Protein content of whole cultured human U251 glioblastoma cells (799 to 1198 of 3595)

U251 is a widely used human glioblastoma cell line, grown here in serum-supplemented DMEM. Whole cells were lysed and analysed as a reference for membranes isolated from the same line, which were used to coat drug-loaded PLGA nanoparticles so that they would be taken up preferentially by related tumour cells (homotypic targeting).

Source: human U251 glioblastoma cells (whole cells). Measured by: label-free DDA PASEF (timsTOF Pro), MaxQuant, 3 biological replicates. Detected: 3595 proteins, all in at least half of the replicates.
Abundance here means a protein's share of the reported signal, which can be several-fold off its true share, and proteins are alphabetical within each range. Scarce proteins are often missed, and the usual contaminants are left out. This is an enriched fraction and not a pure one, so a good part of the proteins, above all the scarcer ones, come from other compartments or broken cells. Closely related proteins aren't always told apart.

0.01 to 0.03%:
Gene	Protein	Usual location
ABCE1	ATP-binding cassette sub-family E member 1	cytoplasm and mitochondrion
ABCF3	ATP-binding cassette sub-family F member 3	
ACACA	Acetyl-CoA carboxylase 1	cytoplasm and cytosol
ACADM	Medium-chain specific acyl-CoA dehydrogenase, mitochondrial	mitochondrion
ACAT2	Acetyl-CoA acetyltransferase, cytosolic	cytoplasm and cytosol
ACBD3	Golgi resident protein GCP60	Golgi and mitochondrion
ACO1	Cytoplasmic aconitate hydratase	cytoplasm and cytosol
ACTL6A	Actin-like protein 6A	nucleus
ADAR	Double-stranded RNA-specific adenosine deaminase	cytoplasm and nucleus
ADD1	Alpha-adducin	cytoplasm and cytoskeleton
ADGRE5	Adhesion G protein-coupled receptor E5	cell membrane and secreted
ADH5	Alcohol dehydrogenase class-3	cytoplasm
ADRM1	Proteasomal ubiquitin receptor ADRM1	cytoplasm and nucleus
AGPS	Alkyldihydroxyacetonephosphate synthase, peroxisomal	peroxisome
AHCYL1	S-adenosylhomocysteine hydrolase-like protein 1	endoplasmic reticulum and cytoplasm
AHNAK2	Protein AHNAK2	nucleus
AHSA1	Activator of 90 kDa heat shock protein ATPase homolog 1	cytoplasm and cytosol
AIF1L	Allograft inflammatory factor 1-like	cytoplasm and cytoskeleton
AIMP1	Aminoacyl tRNA synthase complex-interacting multifunctional protein 1	nucleus and cytoplasm
AK2	Adenylate kinase 2, mitochondrial	mitochondrion
AK3	GTP:AMP phosphotransferase AK3, mitochondrial	mitochondrion
ALDH3A2	Aldehyde dehydrogenase family 3 member A2	microsome membrane and endoplasmic reticulum
ANKFY1	Rabankyrin-5	cytoplasm and endosome membrane
ANP32A	Acidic leucine-rich nuclear phosphoprotein 32 family member A	nucleus and cytoplasm
ANXA4	Annexin A4	zymogen granule membrane
ANXA6	Annexin A6	cytoplasm and melanosome
AP1M1	AP-1 complex subunit mu-1	Golgi and cytoplasmic vesicle
AP2M1	AP-2 complex subunit mu	cell membrane and membrane
AP3B1	AP-3 complex subunit beta-1	cytoplasmic vesicle and clathrin-coated vesicle membrane
APEH	Acylamino-acid-releasing enzyme	cytoplasm
API5	Apoptosis inhibitor 5	nucleus and cytoplasm
APP	Amyloid-beta precursor protein	cell membrane and membrane
ARF4	ADP-ribosylation factor 4	Golgi and membrane
ARPC3	Actin-related protein 2/3 complex subunit 3	cytoplasm and cytoskeleton
ARPC5	Actin-related protein 2/3 complex subunit 5	cytoplasm and cytoskeleton
ATAD3A	ATPase family AAA domain-containing protein 3A	mitochondrion
ATP1B1	Sodium/potassium-transporting ATPase subunit beta-1	cell membrane and apical cell membrane
ATP2B4	Plasma membrane calcium-transporting ATPase 4	cell membrane and cell projection
ATP5F1D	ATP synthase F(1) complex subunit delta, mitochondrial	mitochondrion
ATP5ME	ATP synthase F(0) complex subunit e, mitochondrial	mitochondrion
ATP5MG	ATP synthase F(0) complex subunit g, mitochondrial	mitochondrion
ATP5MK	ATP synthase F(0) complex subunit k, mitochondrial	mitochondrion
ATP5PB	ATP synthase peripheral stalk subunit b, mitochondrial	mitochondrion
ATP5PF	ATP synthase peripheral stalk subunit F6, mitochondrial	mitochondrion
ATP6V1G1	V-type proton ATPase subunit G 1	apical cell membrane
ATXN2L	Ataxin-2-like protein	membrane and cytoplasm
AXL	Tyrosine-protein kinase receptor UFO	cell membrane
BAG2	BAG family molecular chaperone regulator 2	
BCLAF1	Bcl-2-associated transcription factor 1	cytoplasm and nucleus
BLVRA	Biliverdin reductase A	cytoplasm and cytosol
CAPN1	Calpain-1 catalytic subunit	cytoplasm and cell membrane
CAT	Catalase	peroxisome
CCN1	CCN family member 1	secreted
CD109	CD109 antigen	cell membrane
CD276	CD276 antigen	membrane
CEMIP2	Cell surface hyaluronidase CEMIP2	cell membrane
CFL2	Cofilin-2	nucleus and cytoplasm
CHCHD2/CHCHD2P9	Coiled-coil-helix-coiled-coil-helix domain-containing protein 2	nucleus and mitochondrion
CHMP4B	Charged multivesicular body protein 4b	cytoplasm and cytosol
CHP1	Calcineurin B homologous protein 1	nucleus and cytoplasm
CKAP5	Cytoskeleton-associated protein 5	cytoplasm and cytoskeleton
CLINT1	Clathrin interactor 1	cytoplasm and perinuclear region
CLPTM1	Putative lipid scramblase CLPTM1	membrane
CLTB	Clathrin light chain B	cytoplasmic vesicle membrane and membrane
CMPK1	UMP-CMP kinase	nucleus and cytoplasm
CNBP	CCHC-type zinc finger nucleic acid binding protein	nucleus and cytoplasm
COL11A1	Collagen alpha-1(XI) chain	secreted and extracellular space
COPS2	COP9 signalosome complex subunit 2	cytoplasm and nucleus
COPS8	COP9 signalosome complex subunit 8	cytoplasm and nucleus
COPZ1	Coatomer subunit zeta-1	cytoplasm and Golgi
COX6B1	Cytochrome c oxidase subunit 6B1	mitochondrion
CPT1A	Carnitine O-palmitoyltransferase 1, liver isoform	mitochondrion
CRTAP	Cartilage-associated protein	secreted and extracellular space
CRYZ	Quinone oxidoreductase	cytoplasm
CSNK2A2	Casein kinase II subunit alpha'	nucleus and cytoplasm
CTBP1	C-terminal-binding protein 1	cytoplasm and nucleus
CUL4B	Cullin-4B	cytoplasm and nucleus
CUTA	Protein CutA	
CYB5B	Cytochrome b5 type B	mitochondrion
CYFIP1	Cytoplasmic FMR1-interacting protein 1	cytoplasm and perinuclear region
CYRIB	CYFIP-related Rac1 interactor B	membrane and mitochondrion
DAZAP1	DAZ-associated protein 1	cytoplasm and nucleus
DBN1	Drebrin	cytoplasm and cell projection
DDT/DDTL	D-dopachrome decarboxylase	cytoplasm
DDX19A/DDX19B	ATP-dependent RNA helicase DDX19A	cytoplasm and nucleus
DDX21	Nucleolar RNA helicase 2	nucleus and nucleolus
DDX46	Probable ATP-dependent RNA helicase DDX46	nucleus and cajal body
DEK	Protein DEK	nucleus
DHCR24	Delta(24)-sterol reductase	endoplasmic reticulum and Golgi
DIAPH1	Protein diaphanous homolog 1	cell membrane and cell projection
DLAT	Dihydrolipoyllysine-residue acetyltransferase component of pyruvate dehydrogenase complex, mitochondrial	mitochondrion
DLST	Dihydrolipoyllysine-residue succinyltransferase component of 2-oxoglutarate dehydrogenase complex, mitochondrial	mitochondrion and nucleus
DNAJC7	DnaJ homolog subfamily C member 7	cytoplasm and nucleus
DNAJC8	DnaJ homolog subfamily C member 8	nucleus
DNM2	Dynamin-2	cytoplasm and cytoskeleton
DNMBP	Dynamin-binding protein	cytoplasm and Golgi
DPYSL3	Dihydropyrimidinase-related protein 3	cytoplasm and cell projection
DSP	Desmoplakin	cell junction and desmosome
DTYMK	Thymidylate kinase	
DYNC1LI1	Cytoplasmic dynein 1 light intermediate chain 1	cytoplasm and chromosome
DYNLL1	Dynein light chain 1, cytoplasmic	cytoplasm and cytoskeleton
EBP	3-beta-hydroxysteroid-Delta(8),Delta(7)-isomerase	endoplasmic reticulum and nucleus
EEF1E1	Eukaryotic translation elongation factor 1 epsilon-1	cytoplasm and cytosol
EFEMP1	EGF-containing fibulin-like extracellular matrix protein 1	secreted and extracellular space
EHD2	EH domain-containing protein 2	cell membrane and membrane
EIF1/EIF1B	Eukaryotic translation initiation factor 1	cytoplasm
EIF1AX	Eukaryotic translation initiation factor 1A, X-chromosomal	cytoplasm
EIF2A	Eukaryotic translation initiation factor 2A	
EIF3H	Eukaryotic translation initiation factor 3 subunit H	cytoplasm
EIF3J	Eukaryotic translation initiation factor 3 subunit J	cytoplasm
EIF4E	Eukaryotic translation initiation factor 4E	cytoplasm and p-body
EIF5	Eukaryotic translation initiation factor 5	cytoplasm
EIF5B	Eukaryotic translation initiation factor 5B	cytoplasm
ELOB	Elongin-B	nucleus
ELOC	Elongin-C	nucleus
EMC1	ER membrane protein complex subunit 1	endoplasmic reticulum
ERLIN1	Erlin-1	endoplasmic reticulum
ERO1A	ERO1-like protein alpha	endoplasmic reticulum and Golgi
EWSR1	RNA-binding protein EWS	nucleus and cytoplasm
FAF2	FAS-associated factor 2	cytoplasm and lipid droplet
FDPS	Farnesyl pyrophosphate synthase	cytoplasm
FEN1	Flap endonuclease 1	nucleus and nucleolus
FHL2	Four and a half LIM domains protein 2	cytoplasm and nucleus
FKBP1A	Peptidyl-prolyl cis-trans isomerase FKBP1A	cytoplasm and cytosol
FKBP2	Peptidyl-prolyl cis-trans isomerase FKBP2	endoplasmic reticulum
FLOT2	Flotillin-2	cell membrane and membrane
G3BP2	Ras GTPase-activating protein-binding protein 2	cytoplasm and stress granule
GALNT2	Polypeptide N-acetylgalactosaminyltransferase 2	Golgi and secreted
GCLM	Glutamate--cysteine ligase regulatory subunit	
GCN1	Stalled ribosome sensor GCN1	cytoplasm
GET3	ATPase GET3	cytoplasm and endoplasmic reticulum
GLG1	Golgi apparatus protein 1	Golgi and cytoplasm
GLO1	Lactoylglutathione lyase	
GLOD4	Glyoxalase domain-containing protein 4	mitochondrion
GNA11	Guanine nucleotide-binding protein subunit alpha-11	cell membrane and cytoplasm
GNG12	Guanine nucleotide-binding protein G(I)/G(S)/G(O) subunit gamma-12	cell membrane
GOLGA2	Golgin subfamily A member 2	Golgi and endoplasmic reticulum
GOLGA4	Golgin subfamily A member 4	cytoplasm and Golgi
GOT1	Aspartate aminotransferase, cytoplasmic	cytoplasm
GRB2	Growth factor receptor-bound protein 2	nucleus and cytoplasm
GRHPR	Glyoxylate reductase/hydroxypyruvate reductase	
GRN	Progranulin	secreted and lysosome
GSPT1/GSPT2	Eukaryotic peptide chain release factor GTP-binding subunit ERF3A	
GSS	Glutathione synthetase	
GSTK1	Glutathione S-transferase kappa 1	peroxisome
GSTM3	Glutathione S-transferase Mu 3	cytoplasm
GSTO1	Glutathione S-transferase omega-1	cytoplasm and cytosol
GTF2I	General transcription factor II-I	cytoplasm and nucleus
H2AC6/H2AC25/H2AC4	Histone H2A type 1-C	nucleus and chromosome
HACD3	Very-long-chain (3R)-3-hydroxyacyl-CoA dehydratase 3	endoplasmic reticulum
HCFC1	Host cell factor 1	cytoplasm and nucleus
HEXB	Beta-hexosaminidase subunit beta	lysosome and cytoplasmic vesicle
HINT2	Adenosine 5'-monophosphoramidase HINT2	mitochondrion
HNRNPAB	Heterogeneous nuclear ribonucleoprotein A/B	nucleus and cytoplasm
HP1BP3	Heterochromatin protein 1-binding protein 3	nucleus and chromosome
HSD17B12	Very-long-chain 3-oxoacyl-CoA reductase	endoplasmic reticulum
HSDL2	Hydroxysteroid dehydrogenase-like protein 2	peroxisome and mitochondrion
IDH1	Isocitrate dehydrogenase [NADP] cytoplasmic	cytoplasm and cytosol
IDH2	Isocitrate dehydrogenase [NADP], mitochondrial	mitochondrion
IGF2BP2	Insulin-like growth factor 2 mRNA-binding protein 2	nucleus and cytoplasm
IGFBP7	Insulin-like growth factor-binding protein 7	secreted
IPO5	Importin-5	cytoplasm and nucleus
IPO7	Importin-7	cytoplasm and nucleus
ITGA6	Integrin alpha-6	cell membrane
JUP	Junction plakoglobin	cell junction and adherens junction
KHDRBS1	KH domain-containing, RNA-binding, signal transduction-associated protein 1	nucleus and cytoplasm
LAMC1	Laminin subunit gamma-1	secreted and extracellular space
LMAN1	Protein ERGIC-53	endoplasmic reticulum and Golgi
LMAN2	Vesicular integral-membrane protein VIP36	endoplasmic reticulum and Golgi
LONP1	Lon protease homolog, mitochondrial	mitochondrion
LRRC47	Leucine-rich repeat-containing protein 47	
LRRFIP1	Leucine-rich repeat flightless-interacting protein 1	nucleus and cytoplasm
LSS	Lanosterol synthase	endoplasmic reticulum
MAGED2	Melanoma-associated antigen D2	
MAGOHB/MAGOH	Protein mago nashi homolog 2	nucleus
MANF	Mesencephalic astrocyte-derived neurotrophic factor	secreted and endoplasmic reticulum
MAP1LC3B/MAP1LC3B2	Microtubule-associated protein 1 light chain 3 beta	cytoplasmic vesicle and autophagosome membrane
MAP2	Microtubule-associated protein 2	cytoplasm and cytoskeleton
MAP2K2	Dual specificity mitogen-activated protein kinase kinase 2	cytoplasm and membrane
MAPK1	Mitogen-activated protein kinase 1	cytoplasm and cytoskeleton
MCC	Colorectal mutant cancer protein	cell membrane and cell projection
MCCC2	Methylcrotonoyl-CoA carboxylase beta chain, mitochondrial	mitochondrion
MCM5	DNA replication licensing factor MCM5	nucleus and chromosome
MESD	LRP chaperone MESD	endoplasmic reticulum
MLEC	Malectin	endoplasmic reticulum
MMP14	Matrix metalloproteinase-14	cell membrane and melanosome
MPRIP	Myosin phosphatase Rho-interacting protein	cytoplasm and cytoskeleton
MRPL11	Large ribosomal subunit protein uL11m	mitochondrion
MRPS9	Small ribosomal subunit protein uS9m	mitochondrion
MT-CO2	Cytochrome c oxidase subunit 2	mitochondrion
MTA2	Metastasis-associated protein MTA2	nucleus
MTAP	S-methyl-5'-thioadenosine phosphorylase	cytoplasm and nucleus
MTHFD1L	Monofunctional C1-tetrahydrofolate synthase, mitochondrial	mitochondrion
MYH10	Myosin-10	cell projection and lamellipodium
NANS	N-acetylneuraminate-9-phosphate synthase	
NARS1	Asparagine--tRNA ligase, cytoplasmic	cytoplasm
NCAPD2	Condensin complex subunit 1	nucleus and cytoplasm
NCLN	BOS complex subunit NCLN	endoplasmic reticulum
NDUFA10	NADH dehydrogenase [ubiquinone] 1 alpha subcomplex subunit 10, mitochondrial	mitochondrion
NDUFA2	NADH dehydrogenase [ubiquinone] 1 alpha subcomplex subunit 2	mitochondrion
NDUFA4	Cytochrome c oxidase subunit NDUFA4	mitochondrion
NDUFA8	NADH dehydrogenase [ubiquinone] 1 alpha subcomplex subunit 8	mitochondrion
NDUFB4	NADH dehydrogenase [ubiquinone] 1 beta subcomplex subunit 4	mitochondrion
NDUFB9	NADH dehydrogenase [ubiquinone] 1 beta subcomplex subunit 9	mitochondrion
NDUFS6	NADH dehydrogenase [ubiquinone] iron-sulfur protein 6, mitochondrial	mitochondrion
NDUFV1	NADH dehydrogenase [ubiquinone] flavoprotein 1, mitochondrial	mitochondrion
NDUFV2	NADH dehydrogenase [ubiquinone] flavoprotein 2, mitochondrial	mitochondrion
NEDD8	Ubiquitin-like protein NEDD8	nucleus
NEFL	Neurofilament light polypeptide	cell projection and axon
NHERF1	Na(+)/H(+) exchange regulatory cofactor NHE-RF1	cytoplasm and apical cell membrane
NMT1	Glycylpeptide N-tetradecanoyltransferase 1	cytoplasm and cytosol
NPLOC4	Nuclear protein localization protein 4 homolog	cytoplasm and cytosol
NPTN	Neuroplastin	cell membrane and postsynaptic density
NRAS	GTPase NRas	cell membrane and Golgi
NRCAM	Neuronal cell adhesion molecule	cell membrane and cell projection
NUCB2	Nucleobindin-2	Golgi and membrane
NUDT21	Cleavage and polyadenylation specificity factor subunit 5	nucleus and cytoplasm
NUDT4	Diphosphoinositol polyphosphate phosphohydrolase 2	cytoplasm
NUDT5	ADP-sugar pyrophosphatase	nucleus
NUP205	Nuclear pore complex protein Nup205	nucleus and nuclear pore complex
NUP62	Nuclear pore glycoprotein p62	nucleus and nuclear pore complex
OCIAD1	OCIA domain-containing protein 1	endosome
OGA	Protein O-GlcNAcase	nucleus and cytoplasm
OSBPL9	Oxysterol-binding protein-related protein 9	late endosome membrane and Golgi
P4HA2	Prolyl 4-hydroxylase subunit alpha-2	endoplasmic reticulum
PABPC4	Polyadenylate-binding protein 4	cytoplasm
PABPN1	Polyadenylate-binding protein 2	nucleus and cytoplasm
PAFAH1B2	Platelet-activating factor acetylhydrolase IB subunit alpha2	cytoplasm
PAFAH1B3	Platelet-activating factor acetylhydrolase IB subunit alpha1	cytoplasm
PCYT1A/PCYT1B	Choline-phosphate cytidylyltransferase A	cytoplasm and cytosol
PDHA1	Pyruvate dehydrogenase E1 component subunit alpha, somatic form, mitochondrial	mitochondrion
PDHB	Pyruvate dehydrogenase E1 component subunit beta, mitochondrial	mitochondrion
PDIA5	Protein disulfide-isomerase A5	endoplasmic reticulum
PFDN1	Prefoldin subunit 1	
PFKL	ATP-dependent 6-phosphofructokinase, liver type	cytoplasm
PFN2	Profilin-2	cytoplasm and cytoskeleton
PGAM5	Serine/threonine-protein phosphatase PGAM5, mitochondrial	mitochondrion
PGLS	6-phosphogluconolactonase	cytoplasm
PGM1	Phosphoglucomutase-1	cytoplasm
PGM2	Phosphopentomutase	cytoplasm and cytosol
PGRMC2	Membrane-associated progesterone receptor component 2	membrane and nucleus
PICALM	Phosphatidylinositol-binding clathrin assembly protein	cell membrane and membrane
PIN1	Peptidyl-prolyl cis-trans isomerase NIMA-interacting 1	nucleus and cytoplasm
PLAA	Phospholipase A-2-activating protein	nucleus and cytoplasm
PML	Protein PML	nucleus and nucleoplasm
POLDIP2	Polymerase delta-interacting protein 2	mitochondrion and nucleus
POLR2B	DNA-directed RNA polymerase II subunit RPB2	nucleus
PPM1G	Protein phosphatase 1G	cytoplasm and membrane
PPP1CA	Serine/threonine-protein phosphatase PP1-alpha catalytic subunit	cytoplasm and nucleus
PPP2CB	Serine/threonine-protein phosphatase 2A catalytic subunit beta isoform	cytoplasm and nucleus
PPP6R3	Serine/threonine-protein phosphatase 6 regulatory subunit 3	cytoplasm and nucleus
PRKACA	cAMP-dependent protein kinase catalytic subunit alpha	cytoplasm and cell membrane
PSAT1	Phosphoserine aminotransferase	
PSMC6	26S proteasome regulatory subunit 10B	cytoplasm and nucleus
PSMD5	26S proteasome non-ATPase regulatory subunit 5	
PSMD8	26S proteasome non-ATPase regulatory subunit 8	
PSME1	Proteasome activator complex subunit 1	
PSME3	Proteasome activator complex subunit 3	nucleus and cytoplasm
PTTG1IP	Pituitary tumor-transforming gene 1 protein-interacting protein	membrane and cytoplasm
RAB21	Ras-related protein Rab-21	endoplasmic reticulum and Golgi
RAB32	Ras-related protein Rab-32	mitochondrion and cytoplasmic vesicle
RAB8A	Ras-related protein Rab-8A	cell membrane and Golgi
RAD50	DNA repair protein RAD50	nucleus and chromosome
RBBP7	Histone-binding protein RBBP7	nucleus
RBM12	RNA-binding protein 12	nucleus
RBM25	RNA-binding protein 25	nucleus and cytoplasm
RBM39	RNA-binding protein 39	nucleus
RBM4	RNA-binding protein 4	nucleus and nucleolus
RBM8A	RNA-binding protein 8A	nucleus and cytoplasm
RCC1	Regulator of chromosome condensation	nucleus and chromosome
RHEB	GTP-binding protein Rheb	endomembrane system and lysosome
RNPEP	Aminopeptidase B	secreted
RPA1	Replication protein A 70 kDa DNA-binding subunit	nucleus and pml body
RPL36	Large ribosomal subunit protein eL36	cytoplasm and cytosol
RPL36A	Large ribosomal subunit protein eL42	cytoplasm
RPL37A	Large ribosomal subunit protein eL43	cytoplasm
RPL39P5/RPL39	Putative ribosomal protein eL39-like 5	
RPS24	Small ribosomal subunit protein eS24	cytoplasm and nucleus
RTN3	Reticulon-3	endoplasmic reticulum and Golgi
S100A11	Protein S100-A11	cytoplasm and nucleus
SAR1A	Small COPII coat GTPase SAR1A	endoplasmic reticulum and Golgi
SARS1	Serine--tRNA ligase, cytoplasmic	cytoplasm and nucleus
SEC13	Protein SEC13 homolog	cytoplasmic vesicle and copii-coated vesicle membrane
SEC23A	Protein transport protein Sec23A	cytoplasmic vesicle and copii-coated vesicle membrane
SEC23B	Protein transport protein Sec23B	cytoplasmic vesicle and copii-coated vesicle membrane
SEC24C	Protein transport protein Sec24C	cytoplasmic vesicle and copii-coated vesicle membrane
SEC31A	Protein transport protein Sec31A	cytoplasm and cytoplasmic vesicle
SEPTIN8	Septin-8	cytoplasm and cytoskeleton
SF1	Splicing factor 1	nucleus
SF3A3	Splicing factor 3A subunit 3	nucleus
SFXN3	Sideroflexin-3	mitochondrion
SGTA	Small glutamine-rich tetratricopeptide repeat-containing protein alpha	cytoplasm and nucleus
SH3BGRL	Adapter SH3BGRL	cytoplasm and cytosol
SKIC8	Superkiller complex protein 8	nucleus and cytoplasm
SKP1	S-phase kinase-associated protein 1	
SLC16A3	Monocarboxylate transporter 4	cell membrane and basolateral cell membrane
SLC1A5	Neutral amino acid transporter B(0)	cell membrane and melanosome
SLC25A11	Mitochondrial 2-oxoglutarate/malate carrier protein	mitochondrion
SLC4A2	Anion exchange protein 2	apical cell membrane and basolateral cell membrane
SLTM	SAFB-like transcription modulator	nucleus
SMC1A	Structural maintenance of chromosomes protein 1A	nucleus and chromosome
SMU1	WD40 repeat-containing protein SMU1	cytoplasm and nucleus
SNRNP40	U5 small nuclear ribonucleoprotein 40 kDa protein	nucleus
SNRPA	U1 small nuclear ribonucleoprotein A	nucleus
SNRPD1	Small nuclear ribonucleoprotein Sm D1	cytoplasm and cytosol
SNTB2	Beta-2-syntrophin	membrane and cytoplasmic vesicle
SNU13	NHP2-like protein 1	nucleus and nucleolus
SNX1	Sorting nexin-1	endosome membrane and Golgi
SNX2	Sorting nexin-2	early endosome membrane and cell projection
SNX5	Sorting nexin-5	endosome and early endosome
SOD2	Superoxide dismutase [Mn], mitochondrial	mitochondrion
SPECC1	Cytospin-B	nucleus and membrane
SQOR	Sulfide:quinone oxidoreductase, mitochondrial	mitochondrion
SRI	Sorcin	cytoplasm and sarcoplasmic reticulum membrane
SRM	Spermidine synthase	
SRP14	Signal recognition particle 14 kDa protein	cytoplasm
SRP68	Signal recognition particle subunit SRP68	cytoplasm and nucleus
SRRT	Serrate RNA effector molecule homolog	nucleus and nucleoplasm
SRSF10	Serine/arginine-rich splicing factor 10	nucleus and cytoplasm
SRSF2	Serine/arginine-rich splicing factor 2	nucleus and nucleoplasm
SSR1	Translocon-associated protein subunit alpha	endoplasmic reticulum
STAT1	Signal transducer and activator of transcription 1-alpha/beta	cytoplasm and nucleus
STAU1	Double-stranded RNA-binding protein Staufen homolog 1	cytoplasm and rough endoplasmic reticulum
STOM	Stomatin	cell membrane and cytoplasm
STX7	Syntaxin-7	early endosome membrane
SUB1	Activated RNA polymerase II transcriptional coactivator p15	nucleus
SUCLG1	Succinate--CoA ligase [ADP/GDP-forming] subunit alpha, mitochondrial	mitochondrion
SUCLG2	Succinate--CoA ligase [GDP-forming] subunit beta, mitochondrial	mitochondrion
SWAP70	Switch-associated protein 70	cytoplasm and cell membrane
SYAP1	Synapse-associated protein 1	cytoplasm and perinuclear region
TBCB	Tubulin-folding cofactor B	cytoplasm and cytoskeleton
TECR	Very-long-chain enoyl-CoA reductase	endoplasmic reticulum
TFG	Protein TFG	endoplasmic reticulum
THOP1	Thimet oligopeptidase	cytoplasm
TIAL1	Nucleolysin TIAR	nucleus and cytoplasm
TIMM50	Mitochondrial import inner membrane translocase subunit TIM50	mitochondrion and nucleus
TM9SF3	Transmembrane 9 superfamily member 3	membrane
TMED9	Transmembrane emp24 domain-containing protein 9	endoplasmic reticulum and Golgi
TOMM22	Mitochondrial import receptor subunit TOM22 homolog	mitochondrion
TOMM40	Mitochondrial import receptor subunit TOM40 homolog	mitochondrion
TOP1	DNA topoisomerase 1	nucleus and nucleolus
TPD52	Tumor protein D52	
TPP2	Tripeptidyl-peptidase 2	cytoplasm and nucleus
TRA2A	Transformer-2 protein homolog alpha	nucleus
TRIO	Triple functional domain protein	cytoplasm and cell projection
TRMT112	Multifunctional methyltransferase subunit TRM112-like protein	nucleus and nucleoplasm
TTC1	Tetratricopeptide repeat protein 1	
TUBA1C	Tubulin alpha-1C chain	cytoplasm and cytoskeleton
TUBB6	Tubulin beta-6 chain	cytoplasm and cytoskeleton
TUBG1/TUBG2	Tubulin gamma-1 chain	cytoplasm and cytoskeleton
TWF2	Twinfilin-2	cytoplasm and cytoskeleton
TXLNA	Alpha-taxilin	
TXNL1	Thioredoxin-like protein 1	cytoplasm and nucleus
TYMS	Thymidylate synthase	nucleus and cytoplasm
UBA2	SUMO-activating enzyme subunit 2	cytoplasm and nucleus
UBA6	Ubiquitin-like modifier-activating enzyme 6	
UBAP2L	Ubiquitin-associated protein 2-like	nucleus and chromosome
UBE2M	NEDD8-conjugating enzyme Ubc12	
UBE2V1	Ubiquitin-conjugating enzyme E2 variant 1	nucleus
UBQLN1	Ubiquilin-1	cytoplasm and nucleus
UBR4	E3 ubiquitin-protein ligase UBR4	cytoplasm and cytoskeleton
UFD1	Ubiquitin recognition factor in ER-associated degradation protein 1	nucleus and cytoplasm
UGDH	UDP-glucose 6-dehydrogenase	
UGP2	UTP--glucose-1-phosphate uridylyltransferase	cytoplasm
UQCRB	Cytochrome b-c1 complex subunit 7	mitochondrion
UQCRH	Cytochrome b-c1 complex subunit 6, mitochondrial	mitochondrion
USP9X	Ubiquitin carboxyl-terminal hydrolase 9X	cytoplasm and cytosol
VAMP3	Vesicle-associated membrane protein 3	early endosome membrane and recycling endosome membrane
VAPB	Vesicle-associated membrane protein-associated protein B/C	endoplasmic reticulum
VMA21	Vacuolar ATPase assembly integral membrane protein VMA21	endoplasmic reticulum and cytoplasmic vesicle
VPS26A	Vacuolar protein sorting-associated protein 26A	cytoplasm and endosome membrane
VPS29	Vacuolar protein sorting-associated protein 29	cytoplasm and membrane
XPO1	Exportin-1	cytoplasm and nucleus
YARS1	Tyrosine--tRNA ligase, cytoplasmic	cytoplasm and nucleus
ZC3HAV1	Zinc finger CCCH-type antiviral protein 1	cytoplasm and nucleus

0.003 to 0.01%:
Symbol	Protein name	Usual location
AP1B1	AP-1 complex subunit beta-1	Golgi and cytoplasmic vesicle
ARL6IP5	PRA1 family protein 3	endoplasmic reticulum and cell membrane
CLPX	ATP-dependent clpX-like chaperone, mitochondrial	mitochondrion
DIABLO	Diablo IAP-binding mitochondrial protein	mitochondrion and cytoplasm
DNM1L	Dynamin-1-like protein	cytoplasm and cytosol
EIF4G2	Eukaryotic translation initiation factor 4 gamma 2	
FARSA	Phenylalanine--tRNA ligase alpha subunit	cytoplasm
FKBP8	Peptidyl-prolyl cis-trans isomerase FKBP8	mitochondrion
GMPS	GMP synthase [glutamine-hydrolyzing]	cytoplasm and cytosol
GRSF1	G-rich sequence factor 1	mitochondrion and cytoplasm
HELZ2	3'-5' exoribonuclease HELZ2	cytoplasm
HLA-B	HLA class I histocompatibility antigen, B alpha chain	cell membrane and endoplasmic reticulum
IDE	Insulin-degrading enzyme	cytoplasm and cytosol
LPP	Lipoma-preferred partner	nucleus and cytoplasm
MRPL37	Large ribosomal subunit protein mL37	mitochondrion
NDUFA13	NADH dehydrogenase [ubiquinone] 1 alpha subcomplex subunit 13	mitochondrion and nucleus
NPC2	NPC intracellular cholesterol transporter 2	secreted and endoplasmic reticulum
PCYOX1	Prenylcysteine oxidase 1	lysosome
PFDN6	Prefoldin subunit 6	
PPA2	Inorganic pyrophosphatase 2, mitochondrial	mitochondrion
PPAT	Amidophosphoribosyltransferase	
REEP5	Receptor expression-enhancing protein 5	endoplasmic reticulum and sarcoplasmic reticulum membrane
TM9SF2	Transmembrane 9 superfamily member 2	endosome membrane and Golgi
TRAP1	Heat shock protein 75 kDa, mitochondrial	mitochondrion
UFL1	E3 UFM1-protein ligase 1	endoplasmic reticulum and cytoplasm